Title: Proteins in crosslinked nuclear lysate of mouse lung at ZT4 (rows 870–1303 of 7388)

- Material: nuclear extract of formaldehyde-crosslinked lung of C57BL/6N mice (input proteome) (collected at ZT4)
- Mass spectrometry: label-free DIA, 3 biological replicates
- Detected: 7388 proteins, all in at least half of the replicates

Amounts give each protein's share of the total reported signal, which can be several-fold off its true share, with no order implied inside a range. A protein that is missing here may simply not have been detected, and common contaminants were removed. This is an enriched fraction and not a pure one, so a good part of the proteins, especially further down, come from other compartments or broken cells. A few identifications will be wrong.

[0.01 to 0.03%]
gene_name,accession,protein
Abhd11,Q8K4F5,sn-1-specific diacylglycerol lipase ABHD11
Ablim1,Q8K4G5,Actin-binding LIM protein 1
Acat2,Q8CAY6,"Acetyl-CoA acetyltransferase, cytosolic"
Ace,P09470,Angiotensin-converting enzyme
Acot2,Q9QYR9,"Acyl-coenzyme A thioesterase 2, mitochondrial"
Acot9,Q9R0X4,"Acyl-coenzyme A thioesterase 9, mitochondrial"
Acox1,Q9R0H0,Peroxisomal acyl-coenzyme A oxidase 1
Acp1,Q9D358,Low molecular weight phosphotyrosine protein phosphatase
Actn3,O88990,Alpha-actinin-3
Actr1b,Q8R5C5,Beta-centractin
Adar,Q99MU3,Double-stranded RNA-specific adenosine deaminase
Add3,Q9QYB5,Gamma-adducin
Ahnak2,A0A7N9VR94,AHNAK nucleoprotein 2
Ahsa1,Q8BK64,Activator of 90 kDa heat shock protein ATPase homolog 1
Aimp1,P31230,Aminoacyl tRNA synthase complex-interacting multifunctional protein 1
Akr7a2,Q8CG76,Aflatoxin B1 aldehyde reductase member 2
Alcam,Q61490,CD166 antigen
Aldh3a2,P47740,Aldehyde dehydrogenase family 3 member A2
Aldh4a1,Q8CHT0,"Delta-1-pyrroline-5-carboxylate dehydrogenase, mitochondrial"
Ank1,Q02357,Ankyrin-1
Ank3,G5E8K5,Ankyrin-3
Anxa11,P97384,Annexin A11
Anxa4,P97429,Annexin A4
Ap1b1,O35643,AP-1 complex subunit beta-1
Apoe,P08226,Apolipoprotein E
Arf4,P61750,ADP-ribosylation factor 4
Arhgap45,Q3TBD2,Rho GTPase-activating protein 45
Arhgdib,Q61599,Rho GDP-dissociation inhibitor 2
Arhgef1,Q61210,Rho guanine nucleotide exchange factor 1
Arhgef7,Q9ES28,Rho guanine nucleotide exchange factor 7
Arrb1,Q8BWG8,Beta-arrestin-1
Atl3,Q91YH5,Atlastin-3
Atp1b1,P14094,Sodium/potassium-transporting ATPase subunit beta-1
Atp2a1,Q8R429,Sarcoplasmic/endoplasmic reticulum calcium ATPase 1
Atp5pb,Q9CQQ7,"ATP synthase peripheral stalk subunit b, mitochondrial"
Bag3,Q9JLV1,BAG family molecular chaperone regulator 3
Bcat2,O35855,"Branched-chain-amino-acid aminotransferase, mitochondrial"
Blvra,Q9CY64,Biliverdin reductase A
Bpnt1,Q9Z0S1,"3'(2'),5'-bisphosphate nucleotidase 1"
Brcc3,P46737,Lys-63-specific deubiquitinase BRCC36
Brk1,Q91VR8,Protein BRICK1
Ca1,P13634,Carbonic anhydrase 1
Cacna2d1,O08532,Voltage-dependent calcium channel subunit alpha-2/delta-1
Cadm1,Q8R5M8,Cell adhesion molecule 1
Capg,P24452,Macrophage-capping protein
Capn1,O35350,Calpain-1 catalytic subunit
Caprin1,Q60865,Caprin-1
Cast,P51125,Calpastatin
Cbx3,P23198,Chromobox protein homolog 3
Ccdc47,Q9D024,PAT complex subunit CCDC47
Cct3,P80318,T-complex protein 1 subunit gamma
Cd151,O35566,CD151 antigen
Cd34,Q64314,Hematopoietic progenitor cell antigen CD34
Cd38,P56528,ADP-ribosyl cyclase/cyclic ADP-ribose hydrolase 1
Cd44,P15379,CD44 antigen
Cd81,P35762,CD81 antigen
Cdh13,Q9WTR5,Cadherin-13
Cemip2,Q5FWI3,Cell surface hyaluronidase
Cfh,P06909,Complement factor H
Cfl2,P45591,Cofilin-2
Chchd3,Q9CRB9,MICOS complex subunit Mic19
Chmp4b,Q9D8B3,Charged multivesicular body protein 4b
Chp1,P61022,Calcineurin B homologous protein 1
Cisd1,Q91WS0,CDGSH iron-sulfur domain-containing protein 1
Clint1,Q99KN9,Clathrin interactor 1
Clip1,Q922J3,CAP-Gly domain-containing linker protein 1
Cnpy2,Q9QXT0,Protein canopy homolog 2
Copa,Q8CIE6,Coatomer subunit alpha
Cops2,P61202,COP9 signalosome complex subunit 2
Cops7a,Q9CZ04,COP9 signalosome complex subunit 7a
Cops8,Q8VBV7,COP9 signalosome complex subunit 8
Copz1,P61924,Coatomer subunit zeta-1
Cotl1,Q9CQI6,Coactosin-like protein
Cox4i1,P19783,"Cytochrome c oxidase subunit 4 isoform 1, mitochondrial"
Cox5b,P19536,"Cytochrome c oxidase subunit 5B, mitochondrial"
Cox6a1,P43024,"Cytochrome c oxidase subunit 6A1, mitochondrial"
Cox6c,Q9CPQ1,Cytochrome c oxidase subunit 6C
Cox7a2,P48771,"Cytochrome c oxidase subunit 7A2, mitochondrial"
Cpne3,Q8BT60,Copine-3
Cr1l,Q64735,Complement component receptor 1-like protein
Crk,Q64010,Adapter molecule crk
Ctbp1,O88712,C-terminal-binding protein 1
Cyb5b,Q9CQX2,Cytochrome b5 type B
Cyp2u1,Q9CX98,Cytochrome P450 2U1
Czib,Q8BHG2,CXXC motif containing zinc binding protein
Dazap1,Q9JII5,DAZ-associated protein 1
Dbnl,Q62418,Drebrin-like protein
Dbt,P53395,"Lipoamide acyltransferase component of branched-chain alpha-keto acid dehydrogenase complex, mitochondrial"
Dcps,Q9DAR7,m7GpppX diphosphatase
Ddah1,Q9CWS0,"N(G),N(G)-dimethylarginine dimethylaminohydrolase 1"
Ddx17,Q501J6,Probable ATP-dependent RNA helicase DDX17
Dlg1,Q811D0,Disks large homolog 1
Dmd,P11531,Dystrophin
Dnajb4,Q9D832,DnaJ homolog subfamily B member 4
Dnm1l,Q8K1M6,Dynamin-1-like protein
Dnm3,Q8BZ98,Dynamin-3
Dpysl3,Q62188,Dihydropyrimidinase-related protein 3
Ech1,O35459,"Delta(3,5)-Delta(2,4)-dienoyl-CoA isomerase, mitochondrial"
Eef1a2,P62631,Elongation factor 1-alpha 2
Eftud2,O08810,116 kDa U5 small nuclear ribonucleoprotein component
Ehd3,Q9QXY6,EH domain-containing protein 3
Eif1ax,Q8BMJ3,"Eukaryotic translation initiation factor 1A, X-chromosomal"
Eif2ak2,Q03963,"Interferon-induced, double-stranded RNA-activated protein kinase"
Eif2s3x,Q9Z0N1,"Eukaryotic translation initiation factor 2 subunit 3, X-linked"
Eif3a,P23116,Eukaryotic translation initiation factor 3 subunit A
Eif3c,Q8R1B4,Eukaryotic translation initiation factor 3 subunit C
Eif3f,Q9DCH4,Eukaryotic translation initiation factor 3 subunit F
Eif3g,Q9Z1D1,Eukaryotic translation initiation factor 3 subunit G
Eif3k,Q9DBZ5,Eukaryotic translation initiation factor 3 subunit K
Eif3m,Q99JX4,Eukaryotic translation initiation factor 3 subunit M
Eif4b,Q8BGD9,Eukaryotic translation initiation factor 4B
Eif4e,P63073,Eukaryotic translation initiation factor 4E
Elavl1,P70372,ELAV-like protein 1
Elob,P62869,Elongin-B
Emc7,Q9EP72,Endoplasmic reticulum membrane protein complex subunit 7
Emilin1,Q99K41,EMILIN-1
Eno3,P21550,Beta-enolase
Enpep,P16406,Glutamyl aminopeptidase
Entpd1,P55772,Ectonucleoside triphosphate diphosphohydrolase 1
Epb41,P48193,Protein 4.1
Epb41l5,Q8BGS1,Band 4.1-like protein 5
Eppk1,Q8R0W0,Epiplakin
Erh,P84089,Enhancer of rudimentary homolog
Esam,Q925F2,Endothelial cell-selective adhesion molecule
Esyt2,Q3TZZ7,Extended synaptotagmin-2
Evpl,Q9D952,Envoplakin
F2,P19221,Prothrombin
Fam98b,Q80VD1,Protein FAM98B
Farsb,Q9WUA2,Phenylalanine--tRNA ligase beta subunit
Fblim1,Q71FD7,Filamin-binding LIM protein 1
Fbln1,Q08879,Fibulin-1
Fcho2,Q3UQN2,F-BAR domain only protein 2
Fdps,Q920E5,Farnesyl pyrophosphate synthase
Fkbp3,Q62446,Peptidyl-prolyl cis-trans isomerase FKBP3
Flnc,Q8VHX6,Filamin-C
Flot1,O08917,Flotillin-1
Fubp1,Q91WJ8,Far upstream element-binding protein 1
G6pdx,Q00612,Glucose-6-phosphate 1-dehydrogenase X
Ganab,Q8BHN3,Neutral alpha-glucosidase AB
Gc,P21614,Vitamin D-binding protein
Gckr,Q91X44,Glucokinase regulatory protein
Gclc,P97494,Glutamate--cysteine ligase catalytic subunit
Git1,Q68FF6,ARF GTPase-activating protein GIT1
Glg1,Q61543,Golgi apparatus protein 1
Glul,P15105,Glutamine synthetase
Gng5,Q80SZ7,Guanine nucleotide-binding protein G(I)/G(S)/G(O) subunit gamma-5
Gpx1,P11352,Glutathione peroxidase 1
Gpx3,P46412,Glutathione peroxidase 3
Gpx4,O70325,Phospholipid hydroperoxide glutathione peroxidase GPX4
Grhpr,Q91Z53,Glyoxylate reductase/hydroxypyruvate reductase
Gsta4,P24472,Glutathione S-transferase A4
Gstk1,Q9DCM2,Glutathione S-transferase kappa 1
Gstt3,Q99L20,Glutathione S-transferase theta-3
H1-1,P43275,Histone H1.1
H2-K1,P01901,"H-2 class I histocompatibility antigen, K-B alpha chain"
H2ac20/Hist2h2aa1,Q64523,Histone H2A type 2-C
H6pd,Q8CFX1,GDH/6PGL endoplasmic bifunctional protein
Hgs,Q99LI8,Hepatocyte growth factor-regulated tyrosine kinase substrate
Hibch,Q8QZS1,"3-hydroxyisobutyryl-CoA hydrolase, mitochondrial"
Hmga1,P17095,High mobility group protein HMG-I/HMG-Y
Hnrnpc,Q9Z204,Heterogeneous nuclear ribonucleoproteins C1/C2
Hnrnph2,P70333,Heterogeneous nuclear ribonucleoprotein H2
Hnrnpll,Q921F4,Heterogeneous nuclear ribonucleoprotein L-like
Hnrnpr,Q8VHM5,Heterogeneous nuclear ribonucleoprotein R
Hsd11b1,P50172,11-beta-hydroxysteroid dehydrogenase 1
Hsd17b10,O08756,3-hydroxyacyl-CoA dehydrogenase type-2
Hsd17b4,P51660,Peroxisomal multifunctional enzyme type 2
Hyou1,Q9JKR6,Hypoxia up-regulated protein 1
Iah1,Q9DB29,Isoamyl acetate-hydrolyzing esterase 1 homolog
Icam2,P35330,Intercellular adhesion molecule 2
Ifi47,Q61635,GTP-binding protein
Ifitm3,Q9CQW9,Interferon-induced transmembrane protein 3
Ilf2,Q9CXY6,Interleukin enhancer-binding factor 2
Impa1,O55023,Inositol monophosphatase 1
Ipo5,Q8BKC5,Importin-5
Itga6,Q61739,Integrin alpha-6
Itgb3,O54890,Integrin beta-3
Itpa,Q9D892,Inosine triphosphate pyrophosphatase
Jcad,Q5DTX6,Junctional cadherin 5-associated protein
Kank2,Q8BX02,KN motif and ankyrin repeat domain-containing protein 2
Kank3,Q9Z1P7,KN motif and ankyrin repeat domain-containing protein 3
Kars1,Q99MN1,Lysine--tRNA ligase
Kif5b,Q61768,Kinesin-1 heavy chain
Klc1,O88447,Kinesin light chain 1
Lamtor1,Q9CQ22,Ragulator complex protein LAMTOR1
Ldb3,Q9JKS4,LIM domain-binding protein 3
Lgals7,O54974,Galectin-7
Lgalsl,Q8VED9,Galectin-related protein
Lman1,Q9D0F3,Protein ERGIC-53
Lonp1,Q8CGK3,"Lon protease homolog, mitochondrial"
Lrrfip1,Q3UZ39,Leucine-rich repeat flightless-interacting protein 1
Lrrfip2,Q91WK0,Leucine-rich repeat flightless-interacting protein 2
Ltbp4,Q8K4G1,Latent-transforming growth factor beta-binding protein 4
Ltf,P08071,Lactotransferrin
Luc7l2,Q7TNC4,Putative RNA-binding protein Luc7-like 2
Lxn,P70202,Latexin
Lyn,P25911,Tyrosine-protein kinase Lyn
Macroh2a2,Q8CCK0,Core histone macro-H2A.2
Map2k2,Q63932,Dual specificity mitogen-activated protein kinase kinase 2
Mapk3,Q63844,Mitogen-activated protein kinase 3
Mccc1,Q99MR8,"Methylcrotonoyl-CoA carboxylase subunit alpha, mitochondrial"
Metap2,O08663,Methionine aminopeptidase 2
Mgst1,Q91VS7,Microsomal glutathione S-transferase 1
Mmrn1,B2RPV6,Multimerin-1
Mmut,P16332,"Methylmalonyl-CoA mutase, mitochondrial"
Mob4,Q6PEB6,MOB-like protein phocein
Mpp1,P70290,55 kDa erythrocyte membrane protein
Mpp2,Q9WV34,MAGUK p55 subfamily member 2
Mpz,P27573,Myelin protein P0
Mtch2,Q791V5,Mitochondrial carrier homolog 2
Mtdh,Q80WJ7,Protein LYRIC
Mug1,P28665,Murinoglobulin-1
Mvp,Q9EQK5,Major vault protein
Mycbp,Q9EQS3,c-Myc-binding protein
Myh13,B1AR69,"Myosin, heavy polypeptide 13, skeletal muscle"
Mylk3/Mylk4/Mylk2,Q3UIZ8,Myosin light chain kinase 3
Myom1,Q62234,Myomesin-1
Myoz1,Q9JK37,Myozenin-1
Napg,Q9CWZ7,Gamma-soluble NSF attachment protein
Nckap1,P28660,Nck-associated protein 1
Ndufa2,Q9CQ75,NADH dehydrogenase [ubiquinone] 1 alpha subcomplex subunit 2
Ndufb10,Q9DCS9,NADH dehydrogenase [ubiquinone] 1 beta subcomplex subunit 10
Ndufb4,Q9CQC7,NADH dehydrogenase [ubiquinone] 1 beta subcomplex subunit 4
Ndufc2,Q9CQ54,NADH dehydrogenase [ubiquinone] 1 subunit C2
Ndufs2,Q91WD5,"NADH dehydrogenase [ubiquinone] iron-sulfur protein 2, mitochondrial"
Ndufs6,P52503,"NADH dehydrogenase [ubiquinone] iron-sulfur protein 6, mitochondrial"
Ndufv1,Q91YT0,"NADH dehydrogenase [ubiquinone] flavoprotein 1, mitochondrial"
Ndufv2,Q9D6J6,"NADH dehydrogenase [ubiquinone] flavoprotein 2, mitochondrial"
Nedd4,P46935,E3 ubiquitin-protein ligase NEDD4
Nes,Q6P5H2,Nestin
Ngp,O08692,Neutrophilic granule protein
Nherf1,P70441,Na(+)/H(+) exchange regulatory cofactor NHE-RF1
Nkx2-1,P50220,Homeobox protein Nkx-2.1
Npepps,Q11011,Puromycin-sensitive aminopeptidase
Nsf,P46460,Vesicle-fusing ATPase
Nucb1,Q02819,Nucleobindin-1
Nup188,Q6ZQH8,Nucleoporin NUP188
Nup62,Q63850,Nuclear pore glycoprotein p62
Nutf2,P61971,Nuclear transport factor 2
Opa1,P58281,"Dynamin-like GTPase OPA1, mitochondrial"
Otud7b,B2RUR8,OTU domain-containing protein 7B
Pafah1b1,P63005,Platelet-activating factor acetylhydrolase IB subunit beta
Pak2,Q8CIN4,Serine/threonine-protein kinase PAK 2
Palld,Q9ET54,Palladin
Pals1,Q9JLB2,Protein PALS1
Pard6b,Q9JK83,Partitioning defective 6 homolog beta
Pcbp2,Q61990,Poly(rC)-binding protein 2
Pccb,Q99MN9,"Propionyl-CoA carboxylase beta chain, mitochondrial"
Pcdh1,F7BJK1,"Isoform of Q8CFX3, Protocadherin 1"
Pcmt1,P23506,Protein-L-isoaspartate(D-aspartate) O-methyltransferase
Pcna,P17918,Proliferating cell nuclear antigen
Pcyt1a,P49586,Choline-phosphate cytidylyltransferase A
Pdlim4,P70271,PDZ and LIM domain protein 4
Pfkm,P47857,"ATP-dependent 6-phosphofructokinase, muscle type"
Pgrmc1,O55022,Membrane-associated progesterone receptor component 1
Phf5a,P83870,PHD finger-like domain-containing protein 5A
Phldb2,Q8K1N2,Pleckstrin homology-like domain family B member 2
Plcb4,Q91UZ1,"1-phosphatidylinositol 4,5-bisphosphate phosphodiesterase"
Plekhg1,A0A5F8MPP0,"Pleckstrin homology domain containing, family G (with RhoGef domain) member 1"
Plg,P20918,Plasminogen
Plpbp,Q9Z2Y8,Pyridoxal phosphate homeostasis protein
Pon2,Q62086,Serum paraoxonase/arylesterase 2
Pon3,Q62087,Serum paraoxonase/lactonase 3
Ppl,Q9R269,Periplakin
Ppp1r12a,Q9DBR7,Protein phosphatase 1 regulatory subunit 12A
Ppp3ca,P63328,Protein phosphatase 3 catalytic subunit alpha
Ppp3r1,Q63810,Calcineurin subunit B type 1
Prep,Q9QUR6,Prolyl endopeptidase
Prkacb,P68181,cAMP-dependent protein kinase catalytic subunit beta
Psip1,Q99JF8,PC4 and SFRS1-interacting protein
Psma3,O70435,Proteasome subunit alpha type-3
Psmb4,P99026,Proteasome subunit beta type-4
Psmb7,P70195,Proteasome subunit beta type-7
Psmc2,P46471,26S proteasome regulatory subunit 7
Psmc3,O88685,26S proteasome regulatory subunit 6A
Psmc4,P54775,26S proteasome regulatory subunit 6B
Psmc5,P62196,26S proteasome regulatory subunit 8
Psmc6,P62334,26S proteasome regulatory subunit 10B
Psmd1,Q3TXS7,26S proteasome non-ATPase regulatory subunit 1
Psmd4,O35226,26S proteasome non-ATPase regulatory subunit 4
Psmd5,Q8BJY1,26S proteasome non-ATPase regulatory subunit 5
Pspc1,Q8R326,Paraspeckle component 1
Ptgis,O35074,Prostacyclin synthase
Ptk2,P34152,Focal adhesion kinase 1
Purb,O35295,Transcriptional regulator protein Pur-beta
Pycr3,Q9DCC4,Pyrroline-5-carboxylate reductase 3
Qars1,Q8BML9,Glutamine--tRNA ligase
Rab14,Q91V41,Ras-related protein Rab-14
Rad23b,P54728,UV excision repair protein RAD23 homolog B
Rai14,Q9EP71,Ankycorbin
Ramp2,Q9WUP0,Receptor activity-modifying protein 2
Rars1,Q9D0I9,"Arginine--tRNA ligase, cytoplasmic"
Rbm14,Q8C2Q3,RNA-binding protein 14
Rbm39,Q8VH51,RNA-binding protein 39
Rbmx,Q9WV02,"RNA-binding motif protein, X chromosome"
Recql5,Q8VID5,ATP-dependent DNA helicase Q5
Reep5,Q60870,Receptor expression-enhancing protein 5
Rnpep,Q8VCT3,Aminopeptidase B
Rpe,Q8VEE0,Ribulose-phosphate 3-epimerase
Rpl13,P47963,Large ribosomal subunit protein eL13
Rpl14,Q9CR57,Large ribosomal subunit protein eL14
Rpl23,P62830,Large ribosomal subunit protein uL14
Rpl24,Q8BP67,Large ribosomal subunit protein eL24
Rpl36a,P83882,Large ribosomal subunit protein eL42
Rpl37a,P61514,Large ribosomal subunit protein eL43
Rpl38,Q9JJI8,Large ribosomal subunit protein eL38
Rpl7a,P12970,Large ribosomal subunit protein eL8
Rpl8,P62918,Large ribosomal subunit protein uL2
Rpl9,P51410,Large ribosomal subunit protein uL6
Rpn2,Q9DBG6,Dolichyl-diphosphooligosaccharide--protein glycosyltransferase subunit 2
Rps11,P62281,Small ribosomal subunit protein uS17
Rps6ka1,P18653,Ribosomal protein S6 kinase alpha-1
Rps6kb1,Q8BSK8,Ribosomal protein S6 kinase beta-1
Rps8,P62242,Small ribosomal subunit protein eS8
Rras2,P62071,Ras-related protein R-Ras2
Rtcb,Q99LF4,RNA-splicing ligase RtcB homolog
Rtn4,Q99P72,Reticulon-4
S100a16,Q9D708,Protein S100-A16
Samm50,Q8BGH2,Sorting and assembly machinery component 50 homolog
Sar1a,P36536,Small COPII coat GTPase SAR1A
Sarnp,Q9D1J3,SAP domain-containing ribonucleoprotein
Sars1,P26638,"Serine--tRNA ligase, cytoplasmic"
Scamp3,O35609,Secretory carrier-associated membrane protein 3
Scfd1,Q8BRF7,Sec1 family domain-containing protein 1
Scn7a,B1AYL1,Sodium channel protein type 7 subunit alpha
Sdha,Q8K2B3,"Succinate dehydrogenase [ubiquinone] flavoprotein subunit, mitochondrial"
Sec13,Q9D1M0,Protein SEC13 homolog
Sec22b,O08547,Vesicle-trafficking protein SEC22b
Sec23a,Q01405,Protein transport protein Sec23A
Septin9,Q80UG5,Septin-9
Set,Q9EQU5,Protein SET
Sf3a2,Q62203,Splicing factor 3A subunit 2
Sftpd,P50404,Pulmonary surfactant-associated protein D
Sh3glb1,Q9JK48,Endophilin-B1
Shank3,Q4ACU6,SH3 and multiple ankyrin repeat domains protein 3
Slc44a2,Q8BY89,Choline transporter-like protein 2
Slmap,Q3URD3,Sarcolemmal membrane-associated protein
Smarcc2,Q6PDG5,SWI/SNF complex subunit SMARCC2
Smu1,Q3UKJ7,WD40 repeat-containing protein SMU1
Snap23,O09044,Synaptosomal-associated protein 23
Snrnp70,Q62376,U1 small nuclear ribonucleoprotein 70 kDa
Snrpa,Q62189,U1 small nuclear ribonucleoprotein A
Snrpd1,P62315,Small nuclear ribonucleoprotein Sm D1
Snrpd3,P62320,Small nuclear ribonucleoprotein Sm D3
Snrpf,P62307,Small nuclear ribonucleoprotein F
Sntb1,Q99L88,Beta-1-syntrophin
Sntb2,Q61235,Beta-2-syntrophin
Snx1,Q9WV80,Sorting nexin-1
Snx12,O70493,Sorting nexin-12
Snx2,Q9CWK8,Sorting nexin-2
Snx6,Q6P8X1,Sorting nexin-6
Snx9,Q91VH2,Sorting nexin-9
Sod2,P09671,"Superoxide dismutase [Mn], mitochondrial"
Sparcl1,P70663,SPARC-like protein 1
Spon1,Q8VCC9,Spondin-1
Sqor,Q9R112,"Sulfide:quinone oxidoreductase, mitochondrial"
Srrm2,Q8BTI8,Serine/arginine repetitive matrix protein 2
Srsf5,O35326,Serine/arginine-rich splicing factor 5
Ssb,P32067,Lupus La protein homolog
Stam,P70297,Signal transducing adapter molecule 1
Stat1,P42225,Signal transducer and activator of transcription 1
Stim1,P70302,Stromal interaction molecule 1
Strn,O55106,Striatin
Stx7,O70439,Syntaxin-7
Stxbp2,Q64324,Syntaxin-binding protein 2
Sugt1,Q9CX34,Protein SGT1 homolog
Tapbp,Q9R233,Tapasin
Tbxas1,P36423,Thromboxane-A synthase
Tcf4,Q60722,Transcription factor 4
Tecr,Q9CY27,Very-long-chain enoyl-CoA reductase
Tgfbi,P82198,Transforming growth factor-beta-induced protein ig-h3
Thy1,P01831,Thy-1 membrane glycoprotein
Tmcc2,Q80W04,Transmembrane and coiled-coil domains protein 2
Tmcc3,Q8R310,Transmembrane and coiled-coil domain protein 3
Tmco1,Q921L3,Calcium load-activated calcium channel
Tmed7,D3YZZ5,Transmembrane p24 trafficking protein 7
Tmem119,Q8R138,Transmembrane protein 119
Tnks1bp1,P58871,182 kDa tankyrase-1-binding protein
Tnnc1,P19123,"Troponin C, slow skeletal and cardiac muscles"
Tollip,Q9QZ06,Toll-interacting protein
Tor1aip1,Q921T2,Torsin-1A-interacting protein 1
Tpd52l2,Q9CYZ2,Tumor protein D54
Tpr,F6ZDS4,Nucleoprotein TPR
Treml1,Q8K558,Trem-like transcript 1 protein
Ttll12,Q3UDE2,Tubulin--tyrosine ligase-like protein 12
Txn2,P97493,"Thioredoxin, mitochondrial"
Txnl1,Q8CDN6,Thioredoxin-like protein 1
U2af1,Q9D883,Splicing factor U2AF 35 kDa subunit
U2af2,P26369,Splicing factor U2AF 65 kDa subunit
Ubqln1,Q8R317,Ubiquilin-1
Uggt1,Q6P5E4,UDP-glucose:glycoprotein glucosyltransferase 1
Ugt3a1,Q3UP75,UDP-glucuronosyltransferase 3A1
Uqcr10,Q8R1I1,Cytochrome b-c1 complex subunit 9
Uqcrc2,Q9DB77,"Cytochrome b-c1 complex subunit 2, mitochondrial"
Uqcrfs1,Q9CR68,"Cytochrome b-c1 complex subunit Rieske, mitochondrial"
Uqcrh,P99028,"Cytochrome b-c1 complex subunit 6, mitochondrial"
Urb1,Q571H0,Nucleolar pre-ribosomal-associated protein 1
Uvrag,Q8K245,UV radiation resistance-associated protein
Vamp8,O70404,Vesicle-associated membrane protein 8
Vat1,Q62465,Synaptic vesicle membrane protein VAT-1 homolog
Vdac3,Q60931,Non-selective voltage-gated ion channel VDAC3
Vps4b,P46467,Vacuolar protein sorting-associated protein 4B
Vtn,P29788,Vitronectin
Vwa5a,Q99KC8,von Willebrand factor A domain-containing protein 5A
Xdh,Q00519,Xanthine dehydrogenase/oxidase
Xpo1,Q6P5F9,Exportin-1

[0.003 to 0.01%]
gene_name,accession,description
Ap1m1,P35585,AP-1 complex subunit mu-1
Arglu1,Q3UL36,Arginine and glutamate-rich protein 1
Cpt2,P52825,"Carnitine O-palmitoyltransferase 2, mitochondrial"
Cyp2s1,Q9DBX6,Cytochrome P450 2S1
Dguok,Q9QX60,"Deoxyguanosine kinase, mitochondrial"
Eif3b,Q8JZQ9,Eukaryotic translation initiation factor 3 subunit B
Eif3e,P60229,Eukaryotic translation initiation factor 3 subunit E
Eif4h,Q9WUK2,Eukaryotic translation initiation factor 4H
Ewsr1,Q61545,RNA-binding protein EWS
Farsa,Q8C0C7,Phenylalanine--tRNA ligase alpha subunit
Fbl,P35550,rRNA 2'-O-methyltransferase fibrillarin
Glrx,Q9QUH0,Glutaredoxin-1
Golgb1,E9PVZ8,"Golgi autoantigen, golgin subfamily b, macrogolgin 1"
Gorasp2,Q99JX3,Golgi reassembly-stacking protein 2
Grb2,Q60631,Growth factor receptor-bound protein 2
Hnrnpul1,Q8VDM6,Heterogeneous nuclear ribonucleoprotein U-like protein 1
Me1,P06801,NADP-dependent malic enzyme
Muc1,Q02496,Mucin-1
Mybpc1,A0A571BEN1,"Myosin binding protein C, slow-type"
Nans,Q99J77,N-acetylneuraminate-9-phosphate synthase
Ndufs3,Q9DCT2,"NADH dehydrogenase [ubiquinone] iron-sulfur protein 3, mitochondrial"
Nnt,Q61941,"NAD(P) transhydrogenase, mitochondrial"
Pawr,Q925B0,PRKC apoptosis WT1 regulator protein
Pon1,P52430,Serum paraoxonase/arylesterase 1
Ruvbl1,P60122,RuvB-like 1
Snu13,Q9D0T1,NHP2-like protein 1
Tmx3,Q8BXZ1,Protein disulfide-isomerase TMX3
Tns3,Q5SSZ5,Tensin-3